**R05D3.6, Putative ATP synthase subunit epsilon, mitochondrial, Caenorhabditis elegans**

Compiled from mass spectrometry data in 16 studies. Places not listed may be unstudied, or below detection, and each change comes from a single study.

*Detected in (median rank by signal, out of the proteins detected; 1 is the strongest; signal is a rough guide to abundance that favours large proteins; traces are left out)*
  whole body — rank 240 of 5200 (6 studies, 150 to 990)
  whole organism — rank 300 of 3500 (3 studies, 97 to 1500)
  L4 larva — rank 820 of 6000 (1 study)
  whole animal — rank 1100 of 5000 (3 studies, 510 to 1400)
  dauer larva — rank 1500 of 3100 (1 study)
  larva — rank 1800 of 3300 (1 study)
  young adult — rank 3000 of 5400 (1 study)

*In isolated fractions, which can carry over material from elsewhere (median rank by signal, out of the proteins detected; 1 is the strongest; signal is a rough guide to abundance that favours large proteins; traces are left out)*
  L4 larva, mitochondria — rank 930 of 5900 (1 study)
  whole animal, polysomes — rank 780 of 2900 (1 study)

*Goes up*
  whole adult C. elegans worms; daf-2(e1370) vs wild type, both at day 15 of adulthood: 2.2x (n=4)

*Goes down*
  whole Caenorhabditis elegans worms; ufd-3 mutant vs wild type: 2.2x (n=3)
  insoluble fraction of lysate from non-synchronized hsp-17 deletion Caenorhabditis elegans heated at 37 °C; added Sip1 vs no added chaperone: 2.7x (n=4)
  whole adult C. elegans worms; day 5 vs day 1 of adulthood, wild type: 2.9x (n=4)
  whole adult C. elegans worms; day 15 vs day 1 of adulthood, wild type: 7x (n=4)